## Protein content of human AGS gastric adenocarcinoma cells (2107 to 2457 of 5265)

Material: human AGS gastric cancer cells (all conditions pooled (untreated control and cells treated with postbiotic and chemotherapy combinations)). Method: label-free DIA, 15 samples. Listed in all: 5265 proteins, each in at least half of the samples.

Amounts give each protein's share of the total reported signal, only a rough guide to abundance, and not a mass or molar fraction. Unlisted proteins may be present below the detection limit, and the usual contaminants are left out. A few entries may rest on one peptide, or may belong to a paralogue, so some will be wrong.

| rank | gene | protein | amount (ppm) | detected in |
| --- | --- | --- | --- | --- |
| 2107 | RFC3 | Replication factor C subunit 3 | 55 | 15/15 |
| 2108 | STX12 | Syntaxin-12 | 55 | 15/15 |
| 2109 | FUCA1 | Tissue alpha-L-fucosidase | 55 | 15/15 |
| 2110 | DIDO1 | Death-inducer obliterator 1 | 55 | 15/15 |
| 2111 | UBFD1 | Ubiquitin domain-containing protein UBFD1 | 55 | 15/15 |
| 2112 | M6PR | Cation-dependent mannose-6-phosphate receptor | 55 | 15/15 |
| 2113 | MRPS23 | Small ribosomal subunit protein mS23 | 55 | 15/15 |
| 2114 | PCYT2 | Ethanolamine-phosphate cytidylyltransferase | 55 | 15/15 |
| 2115 | ENC1 | Ectoderm-neural cortex protein 1 | 55 | 13/15 |
| 2116 | STX7 | Syntaxin-7 | 55 | 15/15 |
| 2117 | WDFY2 | WD repeat and FYVE domain-containing protein 2 | 55 | 13/15 |
| 2118 | NCKAP1 | Nck-associated protein 1 | 55 | 15/15 |
| 2119 | CAMK2D | Calcium/calmodulin-dependent protein kinase type II subunit delta | 55 | 15/15 |
| 2120 | USP15 | Ubiquitin carboxyl-terminal hydrolase 15 | 55 | 15/15 |
| 2121 | VRK1 | Serine/threonine-protein kinase VRK1 | 55 | 15/15 |
| 2122 | NAA16 | N-alpha-acetyltransferase 16, NatA auxiliary subunit | 55 | 15/15 |
| 2123 | SEPTIN8 | Septin-8 | 55 | 15/15 |
| 2124 | RFC2 | Replication factor C subunit 2 | 54 | 15/15 |
| 2125 | PIN1 | Peptidyl-prolyl cis-trans isomerase NIMA-interacting 1 | 54 | 15/15 |
| 2126 | MT-ND1 | NADH-ubiquinone oxidoreductase chain 1 | 54 | 15/15 |
| 2127 | MYO1B | Unconventional myosin-Ib | 54 | 15/15 |
| 2128 | TBL3 | Transducin beta-like protein 3 | 54 | 15/15 |
| 2129 | TP53BP1 | TP53-binding protein 1 | 54 | 15/15 |
| 2130 | CHMP2B | Charged multivesicular body protein 2b | 54 | 15/15 |
| 2131 | PON2 | Serum paraoxonase/arylesterase 2 | 54 | 15/15 |
| 2132 | PLA2G15 | Lysosomal phospholipase A and acyltransferase | 54 | 15/15 |
| 2133 | CD81 | CD81 antigen | 54 | 15/15 |
| 2134 | TBC1D23 | TBC1 domain family member 23 | 54 | 15/15 |
| 2135 | NDUFB9 | NADH dehydrogenase [ubiquinone] 1 beta subcomplex subunit 9 | 54 | 15/15 |
| 2136 | PDCD6 | Programmed cell death protein 6 | 54 | 15/15 |
| 2137 | CPSF7 | Cleavage and polyadenylation specificity factor subunit 7 | 54 | 15/15 |
| 2138 | NUMA1 | Nuclear mitotic apparatus protein 1 | 54 | 15/15 |
| 2139 | ABHD16A | Phosphatidylserine lipase ABHD16A | 54 | 15/15 |
| 2140 | SMC2 | Structural maintenance of chromosomes protein 2 | 54 | 15/15 |
| 2141 | CD2BP2 | CD2 antigen cytoplasmic tail-binding protein 2 | 54 | 15/15 |
| 2142 | KDR | Vascular endothelial growth factor receptor 2 | 54 | 15/15 |
| 2143 | CYB5A | Cytochrome b5 | 53 | 15/15 |
| 2144 | ACO1 | Cytoplasmic aconitate hydratase | 53 | 15/15 |
| 2145 | PPP2CA | Serine/threonine-protein phosphatase 2A catalytic subunit alpha isoform | 53 | 15/15 |
| 2146 | DECR1 | 2,4-dienoyl-CoA reductase [(3E)-enoyl-CoA-producing], mitochondrial | 53 | 15/15 |
| 2147 | APOL2 | Apolipoprotein L2 | 53 | 15/15 |
| 2148 | NUP153 | Nuclear pore complex protein Nup153 | 53 | 15/15 |
| 2149 | NOL7 | U3 small nucleolar RNA-associated protein NOL7 | 53 | 15/15 |
| 2150 | SCAMP3 | Secretory carrier-associated membrane protein 3 | 53 | 15/15 |
| 2151 | AGPAT2 | 1-acyl-sn-glycerol-3-phosphate acyltransferase beta | 53 | 15/15 |
| 2152 | MRPS22 | Small ribosomal subunit protein mS22 | 53 | 15/15 |
| 2153 | CORO1A | Coronin-1A | 53 | 15/15 |
| 2154 | HPGD | 15-hydroxyprostaglandin dehydrogenase [NAD(+)] | 53 | 15/15 |
| 2155 | RTCA | RNA 3'-terminal phosphate cyclase | 53 | 15/15 |
| 2156 | P4HA1 | Prolyl 4-hydroxylase subunit alpha-1 | 53 | 15/15 |
| 2157 | TNKS1BP1 | 182 kDa tankyrase-1-binding protein | 53 | 15/15 |
| 2158 | GSK3A | Glycogen synthase kinase-3 alpha | 53 | 15/15 |
| 2159 | RAB13 | Ras-related protein Rab-13 | 53 | 15/15 |
| 2160 | MIEN1 | Migration and invasion enhancer 1 | 53 | 15/15 |
| 2161 | UBAC2 | Ubiquitin-associated domain-containing protein 2 | 53 | 15/15 |
| 2162 | NUP37 | Nucleoporin Nup37 | 53 | 15/15 |
| 2163 | AHCYL1 | S-adenosylhomocysteine hydrolase-like protein 1 | 53 | 15/15 |
| 2164 | ATP13A1 | Endoplasmic reticulum transmembrane helix translocase | 53 | 15/15 |
| 2165 | TST | Thiosulfate sulfurtransferase | 53 | 15/15 |
| 2166 | DNTTIP2 | Deoxynucleotidyltransferase terminal-interacting protein 2 | 53 | 15/15 |
| 2167 | DPP9 | Dipeptidyl peptidase 9 | 53 | 15/15 |
| 2168 | MRPL15 | Large ribosomal subunit protein uL15m | 53 | 15/15 |
| 2169 | GALE | UDP-glucose 4-epimerase | 52 | 15/15 |
| 2170 | PEA15 | Astrocytic phosphoprotein PEA-15 | 52 | 15/15 |
| 2171 | LSS | Lanosterol synthase | 52 | 15/15 |
| 2172 | NDC1 | Nucleoporin NDC1 | 52 | 15/15 |
| 2173 | PKN2 | Serine/threonine-protein kinase N2 | 52 | 15/15 |
| 2174 | SMAP1 | Stromal membrane-associated protein 1 | 52 | 15/15 |
| 2175 | TMEM97 | Sigma intracellular receptor 2 | 52 | 15/15 |
| 2176 | LIPA | Lysosomal acid lipase/cholesteryl ester hydrolase | 52 | 15/15 |
| 2177 | DCTPP1 | dCTP pyrophosphatase 1 | 52 | 15/15 |
| 2178 | OAS3 | 2'-5'-oligoadenylate synthase 3 | 52 | 15/15 |
| 2179 | FIP1L1 | Pre-mRNA 3'-end-processing factor FIP1 | 52 | 15/15 |
| 2180 | CRNKL1 | Crooked neck-like protein 1 | 52 | 15/15 |
| 2181 | GLYR1 | Cytokine-like nuclear factor N-PAC | 52 | 15/15 |
| 2182 | PHPT1 | 14 kDa phosphohistidine phosphatase | 52 | 15/15 |
| 2183 | RRP1B | Ribosomal RNA processing protein 1 homolog B | 52 | 15/15 |
| 2184 | H1-10 | Histone H1.10 | 52 | 15/15 |
| 2185 | LYPLA1 | Acyl-protein thioesterase 1 | 52 | 15/15 |
| 2186 | MAP1LC3A | Microtubule-associated protein 1 light chain 3 alpha | 52 | 15/15 |
| 2187 | PAK1 | Serine/threonine-protein kinase PAK 1 | 52 | 15/15 |
| 2188 | DPM3 | Dolichol-phosphate mannosyltransferase subunit 3 | 52 | 15/15 |
| 2189 | EPHB2/EPHA7 | Ephrin type-B receptor 2 | 52 | 15/15 |
| 2190 | HAGH | Hydroxyacylglutathione hydrolase, mitochondrial | 52 | 15/15 |
| 2191 | LMF2 | Lipase maturation factor 2 | 52 | 15/15 |
| 2192 | TMEM245 | Transmembrane protein 245 | 51 | 15/15 |
| 2193 | PDE6D | Retinal rod rhodopsin-sensitive cGMP 3',5'-cyclic phosphodiesterase subunit delta | 51 | 15/15 |
| 2194 | HMGCL | Hydroxymethylglutaryl-CoA lyase, mitochondrial | 51 | 15/15 |
| 2195 | THOC3 | THO complex subunit 3 | 51 | 15/15 |
| 2196 | PNKP | Bifunctional polynucleotide phosphatase/kinase | 51 | 15/15 |
| 2197 | ALDH4A1 | Delta-1-pyrroline-5-carboxylate dehydrogenase, mitochondrial | 51 | 15/15 |
| 2198 | PPT1 | Palmitoyl-protein thioesterase 1 | 51 | 15/15 |
| 2199 | TSR1 | Pre-rRNA-processing protein TSR1 homolog | 51 | 15/15 |
| 2200 | AIP | AH receptor-interacting protein | 51 | 15/15 |
| 2201 | MRPS34 | Small ribosomal subunit protein mS34 | 51 | 15/15 |
| 2202 | PIK3C2A | Phosphatidylinositol 4-phosphate 3-kinase C2 domain-containing subunit alpha | 51 | 15/15 |
| 2203 | CHP1 | Calcineurin B homologous protein 1 | 51 | 15/15 |
| 2204 | ATP6V1C1 | V-type proton ATPase subunit C 1 | 51 | 15/15 |
| 2205 | DNAJC7 | DnaJ homolog subfamily C member 7 | 51 | 15/15 |
| 2206 | MACF1 | Microtubule-actin cross-linking factor 1, isoforms 1/2/3/4/5 | 51 | 15/15 |
| 2207 | METTL5 | rRNA N(6)-adenosine-methyltransferase METTL5 | 51 | 15/15 |
| 2208 | MIS18BP1 | Mis18-binding protein 1 | 51 | 14/15 |
| 2209 | DSC2 | Desmocollin-2 | 51 | 15/15 |
| 2210 | TJP1 | Tight junction protein 1 | 51 | 15/15 |
| 2211 | RAP1GDS1 | Rap1 GTPase-GDP dissociation stimulator 1 | 51 | 15/15 |
| 2212 | PUM3 | Pumilio homolog 3 | 51 | 15/15 |
| 2213 | NOL6 | Nucleolar protein 6 | 51 | 15/15 |
| 2214 | AP2A2 | AP-2 complex subunit alpha-2 | 51 | 15/15 |
| 2215 | AP1S3 | AP-1 complex subunit sigma-3 | 51 | 15/15 |
| 2216 | MARCKSL1 | MARCKS-related protein | 51 | 15/15 |
| 2217 | BID | BH3-interacting domain death agonist | 51 | 15/15 |
| 2218 | HNRNPAB | Heterogeneous nuclear ribonucleoprotein A/B | 51 | 15/15 |
| 2219 | IDI1 | Isopentenyl-diphosphate Delta-isomerase 1 | 51 | 15/15 |
| 2220 | IWS1 | Protein IWS1 homolog | 50 | 15/15 |
| 2221 | FAR1 | Fatty acyl-CoA reductase 1 | 50 | 15/15 |
| 2222 | VSNL1 | Visinin-like protein 1 | 50 | 15/15 |
| 2223 | AAMDC | Mth938 domain-containing protein | 50 | 15/15 |
| 2224 | SH3PXD2B | SH3 and PX domain-containing protein 2B | 50 | 15/15 |
| 2225 | HGH1 | Protein HGH1 homolog | 50 | 15/15 |
| 2226 | PPP4C | Serine/threonine-protein phosphatase 4 catalytic subunit | 50 | 15/15 |
| 2227 | PTRH2 | Peptidyl-tRNA hydrolase 2, mitochondrial | 50 | 15/15 |
| 2228 | GTF2F1 | General transcription factor IIF subunit 1 | 50 | 15/15 |
| 2229 | GATD1 | Glutamine amidotransferase-like class 1 domain-containing protein 1 | 50 | 15/15 |
| 2230 | PROCR | Endothelial protein C receptor | 50 | 14/15 |
| 2231 | IRF6 | Interferon regulatory factor 6 | 50 | 15/15 |
| 2232 | DMAC2L | ATP synthase subunit s, mitochondrial | 50 | 15/15 |
| 2233 | SH3GLB1 | Endophilin-B1 | 50 | 15/15 |
| 2234 | DDX39A | ATP-dependent RNA helicase DDX39A | 50 | 15/15 |
| 2235 | P4HA2 | Prolyl 4-hydroxylase subunit alpha-2 | 50 | 15/15 |
| 2236 | WDR43 | WD repeat-containing protein 43 | 50 | 15/15 |
| 2237 | MRPL14 | Large ribosomal subunit protein uL14m | 50 | 15/15 |
| 2238 | GIGYF2 | GRB10-interacting GYF protein 2 | 50 | 15/15 |
| 2239 | GLB1 | Beta-galactosidase | 49 | 15/15 |
| 2240 | EIF4G3 | Eukaryotic translation initiation factor 4 gamma 3 | 49 | 15/15 |
| 2241 | NUFIP2 | FMR1-interacting protein NUFIP2 | 49 | 15/15 |
| 2242 | VAC14 | Protein VAC14 homolog | 49 | 15/15 |
| 2243 | STAU2 | Double-stranded RNA-binding protein Staufen homolog 2 | 49 | 15/15 |
| 2244 | OASL | 2'-5'-oligoadenylate synthase-like protein | 49 | 15/15 |
| 2245 | GALM | Galactose mutarotase | 49 | 15/15 |
| 2246 | WBP2 | WW domain-binding protein 2 | 49 | 15/15 |
| 2247 | PITHD1 | PITH domain-containing protein 1 | 49 | 15/15 |
| 2248 | AQR | RNA helicase aquarius | 49 | 15/15 |
| 2249 | NDUFA7 | NADH dehydrogenase [ubiquinone] 1 alpha subcomplex subunit 7 | 49 | 15/15 |
| 2250 | SMC3 | Structural maintenance of chromosomes protein 3 | 49 | 15/15 |
| 2251 | SF3B4 | Splicing factor 3B subunit 4 | 49 | 15/15 |
| 2252 | RFC1 | Replication factor C subunit 1 | 49 | 15/15 |
| 2253 | SELENOT | Thioredoxin reductase-like selenoprotein T | 49 | 15/15 |
| 2254 | PDS5A | Sister chromatid cohesion protein PDS5 homolog A | 49 | 15/15 |
| 2255 | VPS4B | Vacuolar protein sorting-associated protein 4B | 49 | 15/15 |
| 2256 | MRPS5 | Small ribosomal subunit protein uS5m | 49 | 15/15 |
| 2257 | ARHGEF2 | Rho guanine nucleotide exchange factor 2 | 49 | 15/15 |
| 2258 | RPS6KA1 | Ribosomal protein S6 kinase alpha-1 | 49 | 15/15 |
| 2259 | IFITM3 | Interferon-induced transmembrane protein 3 | 49 | 15/15 |
| 2260 | EFCC1 | EF-hand and coiled-coil domain-containing protein 1 | 49 | 14/15 |
| 2261 | MSI2 | RNA-binding protein Musashi homolog 2 | 48 | 15/15 |
| 2262 | SLC31A1 | High affinity copper uptake protein 1 | 48 | 15/15 |
| 2263 | NCBP2 | Nuclear cap-binding protein subunit 2 | 48 | 15/15 |
| 2264 | CIAPIN1 | Anamorsin | 48 | 15/15 |
| 2265 | IMPA1 | Inositol monophosphatase 1 | 48 | 15/15 |
| 2266 | HPCAL1 | Hippocalcin-like protein 1 | 48 | 15/15 |
| 2267 | MECR | Enoyl-[acyl-carrier-protein] reductase, mitochondrial | 48 | 15/15 |
| 2268 | PCCB | Propionyl-CoA carboxylase beta chain, mitochondrial | 48 | 15/15 |
| 2269 | RRM1 | Ribonucleoside-diphosphate reductase large subunit | 48 | 15/15 |
| 2270 | ADISSP | Adipose-secreted signaling protein | 48 | 15/15 |
| 2271 | RAB3D | Ras-related protein Rab-3D | 48 | 15/15 |
| 2272 | CSK | Tyrosine-protein kinase CSK | 48 | 15/15 |
| 2273 | COPS3 | COP9 signalosome complex subunit 3 | 48 | 15/15 |
| 2274 | KIF2A | Kinesin-like protein KIF2A | 48 | 15/15 |
| 2275 | NUMBL | Numb-like protein | 48 | 15/15 |
| 2276 | MRPL4 | Large ribosomal subunit protein uL4m | 48 | 15/15 |
| 2277 | EXOSC9 | Exosome complex component RRP45 | 48 | 15/15 |
| 2278 | RPP38 | Ribonuclease P protein subunit p38 | 48 | 15/15 |
| 2279 | DCTN1 | Dynactin subunit 1 | 48 | 15/15 |
| 2280 | GALC | Galactocerebrosidase | 48 | 15/15 |
| 2281 | LAMC1 | Laminin subunit gamma-1 | 48 | 15/15 |
| 2282 | ATP6AP2 | Renin receptor | 48 | 15/15 |
| 2283 | FLAD1 | FAD synthase | 48 | 15/15 |
| 2284 | RPP30 | Ribonuclease P protein subunit p30 | 48 | 15/15 |
| 2285 | ZNF706 | Zinc finger protein 706 | 48 | 15/15 |
| 2286 | STRN4 | Striatin-4 | 48 | 15/15 |
| 2287 | RAB3GAP1 | Rab3 GTPase-activating protein catalytic subunit | 48 | 15/15 |
| 2288 | TP53BP2 | Apoptosis-stimulating of p53 protein 2 | 48 | 13/15 |
| 2289 | SMC4 | Structural maintenance of chromosomes protein 4 | 48 | 15/15 |
| 2290 | FBLIM1 | Filamin-binding LIM protein 1 | 48 | 15/15 |
| 2291 | GSKIP | GSK3B-interacting protein | 48 | 15/15 |
| 2292 | ANO10 | Anoctamin-10 | 48 | 15/15 |
| 2293 | PYCR2 | Pyrroline-5-carboxylate reductase 2 | 48 | 15/15 |
| 2294 | SART3 | Spliceosome associated factor 3, U4/U6 recycling protein | 48 | 15/15 |
| 2295 | LANCL1 | Glutathione S-transferase LANCL1 | 48 | 15/15 |
| 2296 | METTL21EP | Putative methyltransferase-like protein 21E pseudogene | 48 | 11/15 |
| 2297 | MRPL16 | Large ribosomal subunit protein uL16m | 48 | 15/15 |
| 2298 | DNAJC9 | DnaJ homolog subfamily C member 9 | 48 | 15/15 |
| 2299 | SLC25A20 | Mitochondrial carnitine/acylcarnitine carrier protein | 48 | 15/15 |
| 2300 | SMARCA4 | SWI/SNF-related matrix-associated actin-dependent regulator of chromatin subfamily A member 4 | 47 | 15/15 |
| 2301 | PYM1 | Partner of Y14 and mago | 47 | 15/15 |
| 2302 | SAFB2 | Scaffold attachment factor B2 | 47 | 15/15 |
| 2303 | MRPS2 | Small ribosomal subunit protein uS2m | 47 | 15/15 |
| 2304 | WDR11 | WD repeat-containing protein 11 | 47 | 15/15 |
| 2305 | TIAL1 | Nucleolysin TIAR | 47 | 15/15 |
| 2306 | HEXIM1 | Protein HEXIM1 | 47 | 15/15 |
| 2307 | TSG101 | Tumor susceptibility gene 101 protein | 47 | 15/15 |
| 2308 | H2AX | Histone H2AX | 47 | 15/15 |
| 2309 | ZNF75CP | Putative zinc finger protein 75C | 47 | 15/15 |
| 2310 | ADAM9 | Disintegrin and metalloproteinase domain-containing protein 9 | 47 | 15/15 |
| 2311 | CRTAP | Cartilage-associated protein | 47 | 15/15 |
| 2312 | PSMF1 | Proteasome inhibitor PI31 subunit | 47 | 15/15 |
| 2313 | ATXN10 | Ataxin-10 | 47 | 15/15 |
| 2314 | RPS6KA3 | Ribosomal protein S6 kinase alpha-3 | 47 | 15/15 |
| 2315 | EPCAM | Epithelial cell adhesion molecule | 47 | 15/15 |
| 2316 | UBE2E3/UBE2E2 | Ubiquitin-conjugating enzyme E2 E3 | 47 | 15/15 |
| 2317 | RRM2B | Ribonucleoside-diphosphate reductase subunit M2 B | 47 | 15/15 |
| 2318 | CARM1 | Histone-arginine methyltransferase CARM1 | 47 | 15/15 |
| 2319 | CEACAM1 | Cell adhesion molecule CEACAM1 | 47 | 15/15 |
| 2320 | MCUR1 | Mitochondrial calcium uniporter regulator 1 | 47 | 15/15 |
| 2321 | OSGEP | tRNA N6-adenosine threonylcarbamoyltransferase | 47 | 15/15 |
| 2322 | NUP160 | Nuclear pore complex protein Nup160 | 47 | 15/15 |
| 2323 | FAM187A | Ig-like V-type domain-containing protein FAM187A | 47 | 15/15 |
| 2324 | CTSZ | Cathepsin Z | 47 | 15/15 |
| 2325 | UBE2T | Ubiquitin-conjugating enzyme E2 T | 47 | 15/15 |
| 2326 | RBM28 | RNA-binding protein 28 | 47 | 15/15 |
| 2327 | SLTM | SAFB-like transcription modulator | 47 | 15/15 |
| 2328 | RRM2 | Ribonucleoside-diphosphate reductase subunit M2 | 46 | 15/15 |
| 2329 | WBP11 | WW domain-binding protein 11 | 46 | 15/15 |
| 2330 | PPCS | Phosphopantothenate--cysteine ligase | 46 | 15/15 |
| 2331 | ANK2 | Ankyrin-2 | 46 | 15/15 |
| 2332 | SDCBP | Syntenin-1 | 46 | 15/15 |
| 2333 | CHID1 | Chitinase domain-containing protein 1 | 46 | 15/15 |
| 2334 | PERCC1 | Protein PERCC1 | 46 | 14/15 |
| 2335 | EVPL | Envoplakin | 46 | 15/15 |
| 2336 | TTC4 | Tetratricopeptide repeat protein 4 | 46 | 15/15 |
| 2337 | HIBCH | 3-hydroxyisobutyryl-CoA hydrolase, mitochondrial | 46 | 15/15 |
| 2338 | DHRS1 | Dehydrogenase/reductase SDR family member 1 | 46 | 15/15 |
| 2339 | CBX8 | Chromobox protein homolog 8 | 46 | 15/15 |
| 2340 | AAMP | Angio-associated migratory cell protein | 46 | 15/15 |
| 2341 | RFT1 | Man(5)GlcNAc(2)-PP-dolichol translocation protein RFT1 | 46 | 15/15 |
| 2342 | PDHX | Pyruvate dehydrogenase protein X component, mitochondrial | 46 | 15/15 |
| 2343 | MRPS10 | Small ribosomal subunit protein uS10m | 46 | 15/15 |
| 2344 | PYCR1 | Pyrroline-5-carboxylate reductase 1, mitochondrial | 46 | 15/15 |
| 2345 | ISOC2 | Isochorismatase domain-containing protein 2 | 46 | 15/15 |
| 2346 | MPHOSPH6 | M-phase phosphoprotein 6 | 46 | 15/15 |
| 2347 | UBE2Z | Ubiquitin-conjugating enzyme E2 Z | 46 | 15/15 |
| 2348 | PAF1 | RNA polymerase II-associated factor 1 homolog | 46 | 15/15 |
| 2349 | CDK6 | Cyclin-dependent kinase 6 | 46 | 15/15 |
| 2350 | ATAD3B | ATPase family AAA domain-containing protein 3B | 46 | 15/15 |
| 2351 | MIX23 | Protein MIX23 | 46 | 15/15 |
| 2352 | MRPL58 | Large ribosomal subunit protein mL62 | 46 | 15/15 |
| 2353 | NAA50 | N-alpha-acetyltransferase 50 | 46 | 15/15 |
| 2354 | MRPL9 | Large ribosomal subunit protein bL9m | 46 | 15/15 |
| 2355 | BCAS2 | Pre-mRNA-splicing factor SPF27 | 46 | 15/15 |
| 2356 | EMC4 | ER membrane protein complex subunit 4 | 46 | 15/15 |
| 2357 | LLGL2 | LLGL scribble cell polarity complex component 2 | 46 | 15/15 |
| 2358 | ATP6V1F | V-type proton ATPase subunit F | 46 | 15/15 |
| 2359 | KLC4 | Kinesin light chain 4 | 46 | 15/15 |
| 2360 | NOP16 | Nucleolar protein 16 | 46 | 15/15 |
| 2361 | PDCL3 | Phosducin-like protein 3 | 46 | 15/15 |
| 2362 | STX5 | Syntaxin-5 | 46 | 15/15 |
| 2363 | DYNLL2 | Dynein light chain 2, cytoplasmic | 46 | 15/15 |
| 2364 | CDC123 | Translation initiation factor eIF2 assembly protein | 46 | 15/15 |
| 2365 | BUD31 | Protein BUD31 homolog | 46 | 15/15 |
| 2366 | SNAPIN | SNARE-associated protein Snapin | 46 | 15/15 |
| 2367 | SEC61G | Protein transport protein Sec61 subunit gamma | 46 | 15/15 |
| 2368 | YIPF4 | Protein YIPF4 | 46 | 15/15 |
| 2369 | PARN | Poly(A)-specific ribonuclease PARN | 46 | 15/15 |
| 2370 | MAP2 | Microtubule-associated protein 2 | 46 | 15/15 |
| 2371 | ATL2 | Atlastin-2 | 45 | 15/15 |
| 2372 | VPS28 | Vacuolar protein sorting-associated protein 28 homolog | 45 | 15/15 |
| 2373 | PI4K2A | Phosphatidylinositol 4-kinase type 2-alpha | 45 | 15/15 |
| 2374 | NUP214 | Nuclear pore complex protein Nup214 | 45 | 15/15 |
| 2375 | IRGQ | Immunity-related GTPase family Q protein | 45 | 15/15 |
| 2376 | SPOUT1 | 28S rRNA (uridine-N(3))-methyltransferase | 45 | 14/15 |
| 2377 | URI1 | Unconventional prefoldin RPB5 interactor 1 | 45 | 15/15 |
| 2378 | SNAP29 | Synaptosomal-associated protein 29 | 45 | 15/15 |
| 2379 | TSPYL2 | Testis-specific Y-encoded-like protein 2 | 45 | 15/15 |
| 2380 | DDB2 | DNA damage-binding protein 2 | 45 | 15/15 |
| 2381 | CUL2 | Cullin-2 | 45 | 15/15 |
| 2382 | WDR26 | WD repeat-containing protein 26 | 45 | 15/15 |
| 2383 | TYMP | Thymidine phosphorylase | 45 | 15/15 |
| 2384 | NACAD | NAC-alpha domain-containing protein 1 | 45 | 15/15 |
| 2385 | TRIP10 | Cdc42-interacting protein 4 | 45 | 15/15 |
| 2386 | UBQLN4 | Ubiquilin-4 | 45 | 15/15 |
| 2387 | COPS6 | COP9 signalosome complex subunit 6 | 45 | 15/15 |
| 2388 | MPST | 3-mercaptopyruvate sulfurtransferase | 45 | 15/15 |
| 2389 | C8orf82 | UPF0598 protein C8orf82 | 45 | 15/15 |
| 2390 | ITPR2 | Inositol 1,4,5-trisphosphate-gated calcium channel ITPR2 | 45 | 15/15 |
| 2391 | TRIR | Telomerase RNA component interacting RNase | 45 | 15/15 |
| 2392 | ACBD3 | Golgi resident protein GCP60 | 45 | 15/15 |
| 2393 | EEA1 | Early endosome antigen 1 | 45 | 15/15 |
| 2394 | COPS5 | COP9 signalosome complex subunit 5 | 45 | 15/15 |
| 2395 | CTH | Cystathionine gamma-lyase | 45 | 15/15 |
| 2396 | MRPL48 | Large ribosomal subunit protein mL48 | 45 | 15/15 |
| 2397 | MYO1E | Unconventional myosin-Ie | 44 | 15/15 |
| 2398 | LGALS7 | Galectin-7 | 44 | 13/15 |
| 2399 | EXOSC5 | Exosome complex component RRP46 | 44 | 15/15 |
| 2400 | MRPL41 | Large ribosomal subunit protein mL41 | 44 | 15/15 |
| 2401 | MGAT2 | Alpha-1,6-mannosyl-glycoprotein 2-beta-N-acetylglucosaminyltransferase | 44 | 15/15 |
| 2402 | TOMM7 | Mitochondrial import receptor subunit TOM7 homolog | 44 | 13/15 |
| 2403 | GALK1 | Galactokinase | 44 | 15/15 |
| 2404 | HAT1 | Histone acetyltransferase type B catalytic subunit | 44 | 15/15 |
| 2405 | HYPK | Huntingtin-interacting protein K | 44 | 15/15 |
| 2406 | MOSPD2 | Motile sperm domain-containing protein 2 | 44 | 15/15 |
| 2407 | IQGAP2 | Ras GTPase-activating-like protein IQGAP2 | 44 | 15/15 |
| 2408 | DCK | Deoxycytidine kinase | 44 | 15/15 |
| 2409 | PURB | Transcriptional regulator protein Pur-beta | 44 | 15/15 |
| 2410 | TMEM126A | Transmembrane protein 126A | 44 | 15/15 |
| 2411 | ABCF3 | ATP-binding cassette sub-family F member 3 | 44 | 15/15 |
| 2412 | CLN5 | Bis(monoacylglycero)phosphate synthase CLN5 | 44 | 15/15 |
| 2413 | ATP6V1H | V-type proton ATPase subunit H | 44 | 15/15 |
| 2414 | CCDC134 | Coiled-coil domain-containing protein 134 | 44 | 15/15 |
| 2415 | SDF2 | Stromal cell-derived factor 2 | 44 | 15/15 |
| 2416 | PAK4 | Serine/threonine-protein kinase PAK 4 | 44 | 15/15 |
| 2417 | CHAMP1 | Chromosome alignment-maintaining phosphoprotein 1 | 44 | 15/15 |
| 2418 | KPNA4 | Importin subunit alpha-3 | 44 | 15/15 |
| 2419 | CLGN | Calmegin | 44 | 14/15 |
| 2420 | MAK16 | Protein MAK16 homolog | 44 | 15/15 |
| 2421 | VKORC1L1 | Vitamin K epoxide reductase complex subunit 1-like protein 1 | 44 | 15/15 |
| 2422 | CDK9 | Cyclin-dependent kinase 9 | 44 | 15/15 |
| 2423 | CD46 | Membrane cofactor protein | 44 | 15/15 |
| 2424 | ZNF560 | Zinc finger protein 560 | 44 | 15/15 |
| 2425 | MARK3 | MAP/microtubule affinity-regulating kinase 3 | 44 | 15/15 |
| 2426 | SH3BP4 | SH3 domain-binding protein 4 | 44 | 15/15 |
| 2427 | RBM26 | RNA-binding protein 26 | 43 | 15/15 |
| 2428 | ESF1 | ESF1 homolog | 43 | 15/15 |
| 2429 | EPS8L1 | Epidermal growth factor receptor kinase substrate 8-like protein 1 | 43 | 15/15 |
| 2430 | ZNF622 | Cytoplasmic 60S subunit biogenesis factor ZNF622 | 43 | 15/15 |
| 2431 | OSBPL3 | Oxysterol-binding protein-related protein 3 | 43 | 15/15 |
| 2432 | FLOT2 | Flotillin-2 | 43 | 15/15 |
| 2433 | MPC2 | Mitochondrial pyruvate carrier 2 | 43 | 15/15 |
| 2434 | TMEM167A | Protein kish-A | 43 | 15/15 |
| 2435 | NCOA5 | Nuclear receptor coactivator 5 | 43 | 15/15 |
| 2436 | SEC62 | Translocation protein SEC62 | 43 | 15/15 |
| 2437 | FNTA | Protein farnesyltransferase/geranylgeranyltransferase type-1 subunit alpha | 43 | 15/15 |
| 2438 | STXBP3 | Syntaxin-binding protein 3 | 43 | 15/15 |
| 2439 | TMEM63A | Mechanosensitive cation channel TMEM63A | 43 | 15/15 |
| 2440 | GTPBP1 | GTP-binding protein 1 | 43 | 15/15 |
| 2441 | YIPF3 | Protein YIPF3 | 43 | 15/15 |
| 2442 | TGFB1 | Transforming growth factor beta-1 proprotein | 43 | 14/15 |
| 2443 | WFS1 | Wolframin | 43 | 15/15 |
| 2444 | KYAT3 | Kynurenine--oxoglutarate transaminase 3 | 43 | 15/15 |
| 2445 | RPL7L1 | Ribosomal protein uL30-like | 43 | 15/15 |
| 2446 | SPINT1 | Kunitz-type protease inhibitor 1 | 43 | 15/15 |
| 2447 | AASDHPPT | L-aminoadipate-semialdehyde dehydrogenase-phosphopantetheinyl transferase | 43 | 15/15 |
| 2448 | DPP7 | Dipeptidyl peptidase 2 | 43 | 15/15 |
| 2449 | CISD1 | CDGSH iron-sulfur domain-containing protein 1 | 43 | 15/15 |
| 2450 | PPP2R5E | Serine/threonine-protein phosphatase 2A 56 kDa regulatory subunit epsilon isoform | 43 | 15/15 |
| 2451 | AACS | Acetoacetyl-CoA synthetase | 43 | 15/15 |
| 2452 | PRORP | Mitochondrial ribonuclease P catalytic subunit | 43 | 15/15 |
| 2453 | RFC5 | Replication factor C subunit 5 | 43 | 15/15 |
| 2454 | NUCB2 | Nucleobindin-2 | 43 | 15/15 |
| 2455 | PVR | Poliovirus receptor | 43 | 15/15 |
| 2456 | ENAH | Protein enabled homolog | 42 | 15/15 |
| 2457 | SEC24D | Protein transport protein Sec24D | 42 | 15/15 |